**rps11.L Small ribosomal subunit protein uS17 in Xenopus laevis**

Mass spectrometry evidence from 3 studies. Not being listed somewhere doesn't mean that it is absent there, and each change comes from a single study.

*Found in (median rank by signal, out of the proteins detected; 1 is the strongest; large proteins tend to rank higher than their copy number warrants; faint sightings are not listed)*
- oocytes — rank 380 of 5100 (1 study)
- animal cap blastomeres — rank 450 of 740 (1 study)

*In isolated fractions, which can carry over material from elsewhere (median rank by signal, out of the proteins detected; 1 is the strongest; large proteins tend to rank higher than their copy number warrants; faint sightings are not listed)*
- egg extract, sucrose gradient fraction — rank 71 of 2000 (1 study)